Mettl26 Methyltransferase-like 26, Mus musculus [Q9DCS2]

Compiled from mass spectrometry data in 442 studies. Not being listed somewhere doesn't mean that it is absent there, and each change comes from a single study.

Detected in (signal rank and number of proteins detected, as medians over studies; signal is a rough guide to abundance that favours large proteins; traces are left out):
  kidney tubules [rank 420 of 6100 (2 studies, 350 to 480)]
  pancreas [rank 550 of 7400 (2 studies, 410 to 690)]
  lens fiber cells [rank 420 of 2300 (1 study)]
  liver [rank 610 of 4500 (94 studies, middle half 380 to 810)]
  primary hepatocytes [rank 690 of 4900 (2 studies, 530 to 840)]
  kidney cortex [rank 400 of 1700 (1 study)]
  kidney [rank 680 of 4600 (27 studies, middle half 550 to 880)]
  pancreatic beta cells [rank 540 of 2700 (2 studies, 290 to 780)]
  intestinal crypts [rank 690 of 3800 (2 studies, 510 to 870)]
  pancreatic islets [rank 1100 of 5700 (6 studies, 600 to 1200)]
  reticulocytes [rank 740 of 2700 (1 study)]
  Paneth cells (Mus musculus with Salmonella enterica) [rank 980 of 4600 (1 study)]
  renal proximal tubule cells [rank 670 of 2000 (1 study)]
  Paneth cells [rank 1000 of 4600 (1 study)]
  pancreatic cancer organoids [rank 1200 of 5100 (1 study)]
  hepatocytes [rank 1200 of 5300 (4 studies, 390 to 1400)]
  intestinal organoids [rank 1200 of 4600 (3 studies, 1200 to 1500)]
  pancreatic epithelial cells [rank 1300 of 5400 (1 study)]
  urine [rank 810 of 2000 (1 study)]
  proximal colon [rank 1400 of 5900 (1 study)]
  small intestine [rank 1600 of 6900 (1 study)]
  distal colon [rank 1500 of 6000 (1 study)]
  neuroblastoma tumor [rank 1700 of 8200 (2 studies, 1600 to 1900)]
  cecum [rank 1300 of 4200 (1 study)]
  lens [rank 1100 of 3100 (2 studies, 940 to 1200)]
  CD4+ T cells [rank 1600 of 6600 (8 studies, middle half 1500 to 1800)]
  subcutaneous adipose tissue [rank 1600 of 6200 (2 studies, 1600 to 1700)]
  glomeruli [rank 2100 of 9700 (1 study)]
  submandibular gland [rank 1300 of 3900 (1 study)]
  muscle [rank 1300 of 3500 (2 studies, 1000 to 1500)]
  fetal liver HSPCs [rank 1300 of 3300 (1 study)]
  glomerulus [rank 1500 of 4200 (5 studies, 780 to 2700)]
  quadriceps muscle [rank 1500 of 4200 (2 studies, 810 to 2100)]
  sublingual gland [rank 1400 of 3900 (1 study)]
  spinal cord [rank 1800 of 5400 (2 studies, 1500 to 2000)]
  midbrain [rank 1700 of 5100 (1 study)]
  visceral adipose tissue [rank 1900 of 6300 (2 studies, 1800 to 2000)]
  intestinal epithelial cells [rank 2100 of 7300 (1 study)]
  hypothalamus [rank 1900 of 6200 (6 studies, 1300 to 3500)]
  bone marrow [rank 2200 of 7600 (2 studies, 1500 to 2800)]
  rectus femoris muscle [rank 1300 of 2700 (1 study)]
  gastrocnemius muscle [rank 1500 of 3800 (4 studies, 490 to 2000)]
  bone marrow inflammatory monocytes [rank 2100 of 6700 (1 study)]
  soleus muscle [rank 1700 of 4500 (6 studies, 1500 to 3400)]
  large intestine [rank 2200 of 7300 (1 study)]
  T cells [rank 2000 of 6100 (3 studies, 1200 to 3200)]
  prostate [rank 1400 of 3100 (2 studies, 1100 to 1800)]
  iKras PDAC cells [rank 1900 of 5100 (1 study)]
  ovary [rank 2200 of 6900 (2 studies, 1700 to 2700)]
  astrocytes [rank 2200 of 6800 (2 studies, 2000 to 2400)]
  thalamus [rank 2600 of 8800 (1 study)]
  intestine [rank 2400 of 7600 (3 studies, 1600 to 3800)]
  pancreatic cancer cells [rank 2300 of 7100 (1 study)]
  blastocyst [rank 2000 of 5200 (2 studies, 1400 to 2500)]
  activated B cells [rank 2400 of 7800 (2 studies, 2000 to 2800)]
  spinal cord stem cell cultures [rank 2400 of 7700 (1 study)]
  epididymal white adipose tissue [rank 2200 of 6200 (3 studies, 1600 to 2900)]
  granulosa cells [rank 1600 of 3200 (1 study)]
  Ba/F3 cells [rank 1800 of 3900 (2 studies, 1500 to 2000)]
  lung [rank 2300 of 6300 (15 studies, middle half 1700 to 3300)]
  peripheral nerve [rank 1500 of 2900 (1 study)]
  jejunum [rank 2100 of 5400 (3 studies, 1700 to 2300)]
  gastric epithelial cells [rank 1900 of 4400 (1 study)]
  skeletal muscle [rank 1700 of 3500 (12 studies, middle half 1300 to 2100)]
  stomach [rank 2500 of 7700 (3 studies, 1500 to 2600)]
  RAW264.7 cells [rank 2200 of 5700 (2 studies, 1900 to 2500)]
  sciatic nerve [rank 2400 of 6700 (4 studies, 2000 to 2900)]
  heart left ventricle [rank 2000 of 4600 (2 studies, 1700 to 2200)]
  alveolar type 2 cells [rank 1800 of 3700 (1 study)]
  kidney glomerulus [rank 2700 of 8800 (1 study)]
  nucleus accumbens [rank 2100 of 5400 (1 study)]
  activated T cells [rank 1400 of 2300 (1 study)]
  subcutaneous white adipose tissue [rank 2300 of 6100 (3 studies, 2000 to 3000)]
  brown adipose tissue [rank 2100 of 5300 (6 studies, 580 to 2900)]
  hematopoietic progenitor cells [rank 2400 of 6600 (1 study)]
  kidney (Mus musculus with Mouse kidney parvovirus) [rank 1400 of 2100 (1 study)]
  gonadal adipose tissue [rank 2400 of 6400 (1 study)]
  tibialis anterior muscle [rank 1600 of 2800 (1 study)]
  Th17 cells [rank 1700 of 3100 (1 study)]
  colon epithelial cells [rank 2300 of 5800 (4 studies, 1800 to 2800)]
  late 2-cell embryo [rank 2200 of 5200 (2 studies, 2000 to 2400)]
  brain endothelial cells [rank 2300 of 5500 (3 studies, 2200 to 3200)]
  ileum [rank 2400 of 6100 (1 study)]
  spleen T cells [rank 1800 of 3300 (1 study)]
  thymus [rank 2700 of 7800 (3 studies, 2100 to 4900)]
  Th2 cells [rank 2600 of 7100 (1 study)]
  immortalized bone marrow-derived macrophages [rank 2200 of 5100 (3 studies, 1900 to 3000)]
  cerebral cortex [rank 2600 of 6700 (8 studies, middle half 2400 to 3100)]
  late 1-cell embryo [rank 2300 of 5200 (2 studies, 1900 to 2600)]
  reprogrammed hepatocytes [rank 2000 of 3800 (1 study)]
  Hoxb8-FL cells [rank 1600 of 2600 (1 study)]
  CD8+ T cells [rank 2600 of 6800 (9 studies, middle half 2300 to 2800)]
  cerebellum [rank 2600 of 6500 (4 studies, 1600 to 3800)]
  cortical astrocytes [rank 2600 of 6500 (1 study)]
  aorta [rank 2100 of 4000 (2 studies, 1700 to 2500)]
  prefrontal cortex [rank 2500 of 5700 (2 studies, 2000 to 3000)]
  adipose tissue [rank 2700 of 6500 (1 study)]
  colon [rank 2100 of 3900 (9 studies, middle half 1800 to 2800)]
  full-grown oocytes [rank 2200 of 4200 (1 study)]
  blood basophils [rank 2000 of 3700 (1 study)]
  muscle-tendon junction [rank 2000 of 3400 (1 study)]
  hippocampus [rank 2500 of 5500 (21 studies, middle half 2200 to 3200)]
  cytotoxic T cells [rank 2800 of 6600 (5 studies, 2400 to 3400)]
  testis [rank 2800 of 6600 (6 studies, 1900 to 5100)]
  primary neurons [rank 3300 of 9200 (1 study)]
  spleen [rank 3100 of 7800 (8 studies, middle half 2200 to 3600)]
  heart [rank 2500 of 4900 (11 studies, middle half 2400 to 3500)]
  striatum [rank 2900 of 6700 (4 studies, 2200 to 3600)]
  BMA3.1A7 cells [rank 2700 of 5500 (1 study)]
  natural killer cells [rank 2500 of 4600 (1 study)]
  MII oocytes [rank 2600 of 5200 (2 studies, 2100 to 3100)]
  brain [rank 2800 of 6000 (26 studies, middle half 2300 to 3300)]
  embryo head [rank 3200 of 7400 (1 study)]
  marginal zone B cells [rank 2600 of 4900 (1 study)]
  splenic marginal zone B cells [rank 2600 of 4900 (1 study)]
  dorsal root ganglion [rank 3500 of 8800 (2 studies, 2800 to 4300)]
  cortical cultures [rank 2400 of 4200 (1 study)]
  skin fibroblasts [rank 2800 of 5400 (1 study)]
  left ventricle [rank 2700 of 4900 (3 studies, 2600 to 2800)]
  NIH-3T3 cells [rank 2700 of 5000 (2 studies, 2600 to 2800)]
  Hepa 1-6 cells [rank 3400 of 7800 (1 study)]
  embryonic fibroblasts [rank 3100 of 6600 (6 studies, 2400 to 4100)]
  ventral tegmental area [rank 2200 of 3200 (1 study)]
  mini-oocytes [rank 3000 of 6000 (1 study)]
  spinal cord neural stem cells [rank 2900 of 5400 (1 study)]
  B16 cells [rank 2900 of 5600 (1 study)]
  podocytes [rank 3400 of 7400 (1 study)]
  embryonic cerebral cortex [rank 3100 of 6200 (2 studies, 2400 to 3800)]
  AML12 cells [rank 2500 of 4100 (3 studies, 1700 to 2600)]
  IMG microglial cells [rank 3500 of 7700 (2 studies, 3300 to 3800)]
  mIMCD3 cells [rank 3000 of 5400 (1 study)]
  neural retina [rank 3200 of 6200 (2 studies)]
  right ventricle [rank 2900 of 5000 (2 studies, 2800 to 3000)]
  lung tumor [rank 2900 of 5000 (2 studies, 2800 to 3000)]
  hippocampal CA pyramidal cell layer [rank 2500 of 3800 (1 study)]
  cardiac outflow tract [rank 3200 of 6200 (1 study)]
  microglia [rank 3400 of 6700 (6 studies, 3000 to 4900)]
  tendon [rank 2500 of 3600 (1 study)]
  cortical cultures (Mus musculus with Human alphaherpesvirus 1) [rank 2700 of 4100 (1 study)]
  induced regulatory T cells [rank 2600 of 3800 (1 study)]
  C2C12 myotubes [rank 3100 of 5300 (2 studies, 1800 to 4300)]
  BV-2 cells [rank 3600 of 7100 (2 studies, 2800 to 4300)]
  activated splenocytes [rank 3200 of 5000 (1 study)]
  N9 microglia [rank 3600 of 6300 (1 study)]
  LM3 cells [rank 3400 of 5800 (1 study)]
  LLC cells [rank 3300 of 5500 (1 study)]
  femur [rank 3600 of 6200 (1 study)]
  blood progenitor cells [rank 4200 of 8300 (1 study)]
  B cells [rank 3600 of 6000 (3 studies, 1900 to 3600)]
  right atrium [rank 3400 of 5500 (1 study)]
  retina [rank 3200 of 4800 (5 studies, 2500 to 4400)]
  small cell lung cancer cells [rank 3500 of 5700 (1 study)]
  left atrium [rank 3400 of 5500 (1 study)]
  cortex [rank 3200 of 4600 (2 studies, 1700 to 4600)]
  thoracic aorta [rank 4100 of 7900 (1 study)]
  lymph node T cells [rank 3900 of 7000 (1 study)]
  NSC-34 cells [rank 3700 of 6300 (1 study)]
  cortical neurons [rank 4200 of 7700 (2 studies, 3600 to 4700)]
  forebrain [rank 4200 of 7600 (1 study)]
  colon epithelium (Mus musculus with Citrobacter rodentium) [rank 3900 of 6300 (1 study)]
  pelvis [rank 3900 of 6100 (1 study)]
  forearm bone [rank 4100 of 6400 (1 study)]
  lung fibroblasts [rank 4300 of 7100 (1 study)]
  posterior presomitic mesoderm [rank 4400 of 7400 (1 study)]
  gonadal white adipocytes [rank 4600 of 7600 (1 study)]
  bone marrow-derived macrophages [rank 4700 of 8000 (2 studies, 4100 to 5300)]
  cultured microglia [rank 4500 of 7000 (1 study)]
  γδT17 cells [rank 4200 of 6100 (1 study)]
  diaphragm [rank 4200 of 6100 (1 study)]
  embryonic stem cells [rank 4400 of 6500 (2 studies, 3800 to 5000)]
  fibroblasts [rank 4900 of 7900 (1 study)]
  liver sinusoidal endothelial cells [rank 4500 of 6500 (1 study)]
  hippocampal neurons [rank 4800 of 7300 (2 studies, 4400 to 5300)]
  C2C12 cells [rank 4800 of 7200 (1 study)]
  anterior presomitic mesoderm [rank 5000 of 7500 (1 study)]
  somites [rank 5000 of 7500 (1 study)]
  spinal cord macrophages [rank 5300 of 8400 (1 study)]
  hepatoma cells [rank 5500 of 8600 (1 study)]
  spermatogonia [rank 5000 of 7300 (1 study)]

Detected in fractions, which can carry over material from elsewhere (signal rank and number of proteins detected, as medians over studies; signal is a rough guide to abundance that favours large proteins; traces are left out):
  kidney, nuclear extract [rank 400 of 7200 (1 study)]
  hippocampus, cytosol [rank 560 of 7800 (1 study)]
  liver, nuclear extract [rank 620 of 6500 (1 study)]
  cerebral cortex, cytosol [rank 730 of 8200 (1 study)]
  liver, cytoplasm [rank 660 of 6600 (1 study)]
  liver, membranes [rank 540 of 3500 (1 study)]
  liver, post-nuclear supernatant [rank 750 of 3800 (1 study)]
  liver, extracellular matrix [rank 680 of 2800 (1 study)]
  hippocampus, synaptosomes [rank 1500 of 8100 (1 study)]
  cerebral cortex, synaptosomes [rank 1600 of 8100 (1 study)]
  bone marrow, cytoplasm [rank 1600 of 7300 (1 study)]

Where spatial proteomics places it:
  cytoplasm [liver]

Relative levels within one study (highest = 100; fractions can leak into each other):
  liver 100, kidney 79, brain 21
  kidney 100, spleen 45, thymus 30
  liver 100, kidney 92, brain 18
  liver 100, kidney 98, large intestine 24, skeletal muscle 23, down to lung 12
  dorsal spinal cord 100, sciatic nerve 69, dorsal root ganglion 46
  fractions of neural stem cells: cytosol 100, whole 47, nucleus 8
  fractions of 4T1 cells: large extracellular vesicles 100, small extracellular vesicles 93, 2800 g pellet 43, blebbisomes 28, down to motile vesicles 12

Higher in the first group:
  TLR9 ligand added vs none, in wild-type B cells stimulated with anti-IgM and anti-CD40, in splenic CD23+ B cells from mice, purified and stimulated in vitro: 1.6-fold (n=4)
  TLR9 ligand added vs none, in Rock1 knockout B cells stimulated with anti-IgM and anti-CD40, in splenic CD23+ B cells from mice, purified and stimulated in vitro: 1.6-fold (n=4)
  4 weeks vs 1 week of age, in brain of C57BL/6J mice: 1.6-fold (n=9)
  Zbed6 knockout vs wild type, in C2C12 mouse myoblast cells: 1.7-fold
  day 3 vs day 0 of reprogramming, wild-type, in mouse embryonic fibroblasts and early iPSC colonies during reprogramming with Yamanaka factors: 2.3-fold (n=3)
  day 3 vs day 0 of reprogramming, CYLD-deficient, in mouse embryonic fibroblasts and early iPSC colonies during reprogramming with Yamanaka factors: quantified only in KO day 3 (n=3)
  2i + LIF medium vs serum + LIF medium, in 46C mouse embryonic stem cells: 1.6-fold (n=2)
  Rbm20-R636Q homozygous (DCM) vs wild type, both given PBS, in hearts of mice: 2-fold (n=4)
  Kdm5b knockout pool vs wild type, in immortalized adult-derived mouse microglial (IMG) cells: 1.6-fold (n=3)
  differentiated enterocyte-like state (Wnt inhibition with IWP-2) vs crypt-like state (Wnt stimulation with CHIR99021), in mini-gut organoids grown from mouse Lgr5+ intestinal stem cells in Matrigel: 2-fold (n=3)
  differentiated (Wnt inhibition, IWP-2) vs crypt-like (Wnt stimulation, CHIR99021), in mini-gut organoids grown in Matrigel from mouse Lgr5+ intestinal stem cells: 2-fold (n=3)
  4 weeks vs 1 week of age, in kidney of C57BL/6J mice: 2.4-fold (n=10)
  postnatal day 30 vs postnatal day 1, wild type, in whole lenses of postnatal day 30 C57BL/6J mice vs whole lenses of postnatal day 1 C57BL/6J mice: 1.6-fold (n=3)
  NPLC0393 vs no NPLC0393, both with CCl4, in liver of male C57BL/6 mice: 1.6-fold (n=3)

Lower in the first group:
  LPS + IL-4 stimulation vs naive, in primary B cells from mouse lymph nodes, activated in culture: 3.7-fold (n=3)
  activated vs naive, in primary B cells from mouse lymph nodes: 2.4-fold (n=3)
  LPS and IL-4 (24 h) vs naive, in CD19+ B cells sorted from lymph nodes of adult C57BL/6 mice: 3.4-fold (n=3)
  anti-CD40 (40 h) vs naive, in B cells purified from lymph nodes of adult C57BL/6 mice: 1.7-fold (n=3)
  anti-CD40 + IL-4 (40 h) vs naive, in B cells purified from lymph nodes of adult C57BL/6 mice: 2.4-fold (n=3)
  anti-IgM (40 h) vs naive, in B cells purified from lymph nodes of adult C57BL/6 mice: 2.2-fold (n=3)
  anti-IgM + anti-CD40 (40 h) vs naive, in B cells purified from lymph nodes of adult C57BL/6 mice: 2.4-fold (n=3); this study has 2 more such comparisons
  voluntary wheel running vs sedentary, male mice at ZT4, in biceps femoris muscle of young mice: 1.8-fold (n=3)
  Compound 27 Elovl1 inhibitor (7 days) vs vehicle, in membrane fraction of bone marrow cells from INR leukemic mice co-cultured with bone marrow endothelial cells: 1.8-fold (n=3)
  CD3/CD28 activation for 24 h vs non-stimulated, empty vector, in primary CD4+ T cells from mice transduced with an empty vector: 1.7-fold (n=4)
  CD3/CD28 activation for 48 h vs non-stimulated, empty vector, in primary CD4+ T cells from mice transduced with an empty vector: 1.9-fold (n=4)
  CD3/CD28 stimulation for 48 h vs not stimulated, Foxk1 knockout, in CD8+ T cells from wild-type mice: 2.7-fold (n=4)
  DSS colitis day 10 vs healthy, in decellularized extracellular matrix of colon from mice: 1.7-fold (n=5)
  wild-type C. rodentium-attached cells (6 dpi) vs uninfected, in EpCAM+ colonic epithelial cells sorted from distal colon of C57BL/6 mice: 2.7-fold (n=3)
  CRM12 C. rodentium-attached cells (6 dpi) vs uninfected, in EpCAM+ colonic epithelial cells sorted from distal colon of C57BL/6 mice: 2.7-fold (n=3)
  treated vs untreated, in distal colon of mice: 2.2-fold (n=8)
  CYLD-deficient vs wild-type, day 3 of reprogramming, in mouse embryonic fibroblasts and early iPSC colonies during reprogramming with Yamanaka factors: 1.8-fold (n=3)
  CYLD-deficient vs wild-type, day 4 of reprogramming, in mouse embryonic fibroblasts and early iPSC colonies during reprogramming with Yamanaka factors: 2-fold (n=3)
  48 h of epiblast-like cell induction vs untreated, in mouse embryonic stem cells (E14TG2a) differentiated towards epiblast-like cells: 1.8-fold (n=4)
  4 weeks high-fat diet then 4 weeks chow vs 8 weeks regular chow, in epididymal visceral white adipose tissue of mice: 2.9-fold (n=5)
  Ctu1 knockout vs control, both DMSO, in mouse EPP2 pancreatic cancer cells with doxycycline-induced Cas9: 1.5-fold (n=5)
  Elp3 knockout vs control, both DMSO, in mouse EPP2 pancreatic cancer cells with doxycycline-induced Cas9: 1.8-fold (n=5)
  CMTR1 conditional knockout (Emx1-Cre) vs wild type, in hippocampus of 10-week-old male mice: 1.4-fold (n=4)
  LPS (6 h) vs untreated, in immortalized mouse macrophages (wild type): 4.5-fold (n=3)
  wild-type Citrobacter rodentium infection vs uninfected, in intestinal epithelial cells isolated from the colon of mice: 1.8-fold (n=2)
  unilateral ureteral obstruction vs sham operation, in kidney of adult mice: 11-fold (n=5)
  DEN-induced tumor vs saline-treated liver, in mitochondria isolated from liver of adult C3H/HeJ mice: 2.9-fold (n=8)
  hepatocyte-specific HyD-LIR-Venus expression (Alb-Cre) vs HyD-LIR flox/flox control without Cre, in livers of 5-week-old HyD-LIR flox/flox mice: 1.7-fold
  SEKI melanoma xenograft cachexia vs tumour-free controls, females, in liver of BALB/c nude mice: 1.4-fold (n=2)
  SEKI melanoma xenograft cachexia vs tumour-free controls, males, in liver of BALB/c nude mice: 1.4-fold (n=2)
  CDAHFD vs regular chow, in liver of mice: 2.1-fold (n=6)
  CCl4 vs olive oil control, in liver of male C57BL/6 mice: 1.6-fold (n=3)
  MYC-driven hepatocellular carcinoma (MYC on) vs normal liver (MYC off), in liver of LAP-tTA/tetO-MYC mice: 1.8-fold (n=9)
  hepatocyte Tsc1 knockout vs wild type, in livers of adult female mice after 24 h fasting: 1.5-fold (n=4)
  hepatocyte Tsc1 knockout with RagA GTP vs wild type, in livers of adult female mice after 24 h fasting: 1.9-fold (n=4)
  liver-specific Lonp1 knockout vs wild type, in liver of mice: 2.4-fold (n=3)
  postnatal day 5 vs day 2, in oocytes isolated from mouse ovaries: 1.8-fold (n=6)
  voluntary wheel running vs sedentary, female mice at ZT16, in quadriceps muscle of young mice: 1.5-fold (n=3)
  Ube2h conditional knockout (Vav1-Cre) vs wild type, in sorted blood reticulocytes of mice: 1.4-fold (n=3)
  Maea conditional knockout (Vav1-Cre) vs wild type, in sorted blood reticulocytes of mice: 1.4-fold (n=2)

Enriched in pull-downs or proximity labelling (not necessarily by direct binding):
  10 µM sterculic acid vs vehicle, both after 100 ng/mL LPS for 24 h, in streptavidin pull-downs of biotin-tetrazine clicked proteins from mouse DC2.4 dendritic cells: quantified only in sterculic acid + LPS (n=3)
  APEX2 labeling vs APEX2-negative control, in streptavidin pull-downs from medial forebrain bundle of adult mice with APEX2 expressed in dopaminergic neurons: quantified only in MFB APEX2 (n=4)

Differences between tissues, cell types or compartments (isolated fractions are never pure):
  MoVes vs small EVs, in extracellular vesicles from mouse 4T1 breast cancer cells: 7.2-fold lower (n=3)
  MoVes vs large EVs, in extracellular vesicles from mouse 4T1 breast cancer cells: 9.9-fold lower (n=3)
  dorsal spinal cord vs dorsal root ganglia, in Mus musculus: 2.2-fold higher (n=6)
  kidney vs brain, in Mus musculus: 3.7-fold higher (n=2)
  kidney vs brain, in Mus musculus: 4.9-fold higher (n=2)
  kidney vs liver, ZT4, in Mus musculus nuclear extract: 1.6-fold higher (n=3)
  kidney vs liver, ZT7, in Mus musculus nuclear extract: 2.3-fold higher (n=3)
  kidney vs liver, ZT10, in Mus musculus nuclear extract: 2-fold lower (n=3)
  liver vs brain, in Mus musculus: 4.8-fold higher (n=2)
  liver vs brain, in Mus musculus: 5.4-fold higher (n=2)
  lung vs kidney, in Mus musculus: quantified only in kidney (n=3)
  lung vs liver, in Mus musculus membranes: quantified only in Liver untreated (n=3)
  lung vs liver, ZT7, in Mus musculus nuclear extract: 5.4-fold lower (n=3)
  lung vs liver, ZT10, in Mus musculus nuclear extract: 13-fold lower (n=3)
  nucleus vs whole cell input, in mouse neural stem cells: 5.8-fold lower (n=4)
  nucleus vs cytosol, in mouse neural stem cells: 12-fold lower (n=4)
  pDC vs cDC2, in Mus musculus: 2.4-fold higher (n=4)

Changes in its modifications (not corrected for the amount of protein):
  S149 phosphorylation (Q9DCS2): dexamethasone vs untreated, both insulin-stimulated, in mouse 3T3-L1 adipocytes differentiated in culture: 1.8-fold higher (n=4)
  S149 phosphorylation (Q9DCS2): dexamethasone vs untreated, both unstimulated, in mouse 3T3-L1 adipocytes differentiated in culture: 2-fold higher (n=4)
  S149 phosphorylation (Q9DCS2): quizartinib (24 h) vs untreated, in mouse Ba/F3 cells expressing FLT3-ITD with the insertion in the juxtamembrane domain: 1.9-fold higher (n=4)